Escherichia coli rbsC – Ribose import permease protein RbsC

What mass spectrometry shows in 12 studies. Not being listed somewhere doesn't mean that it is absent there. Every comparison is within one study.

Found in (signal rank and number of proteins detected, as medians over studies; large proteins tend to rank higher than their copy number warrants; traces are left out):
cultured cells | no. 1000 of 2100 (10 studies, middle half 760 to 1200)
biofilm | no. 1500 of 2400 (1 study)

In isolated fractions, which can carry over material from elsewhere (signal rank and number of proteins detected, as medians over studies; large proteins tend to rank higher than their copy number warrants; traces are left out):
cultured cells, inclusion bodies | no. 190 of 1100 (1 study)
cultured cells, membrane vesicles, gradient fraction 3 | no. 440 of 1600 (1 study)

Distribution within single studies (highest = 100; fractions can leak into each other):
fractions of cultured cells: membrane vesicles, gradient fraction 3 100, membrane vesicles, gradient fraction 4 84, membrane vesicles, gradient fraction 2 76, membrane vesicles, gradient fraction 5 58, down to membrane vesicles 22

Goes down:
tolC ybjP double deletion vs wild type, exponential phase [Escherichia coli BW25113 cells grown in Mueller Hinton broth, exponential phase]: 5.7× (n=3)
tolC ybjP double deletion vs wild type, stationary phase [Escherichia coli BW25113 cells grown in Mueller Hinton broth, stationary phase]: 13× (n=3)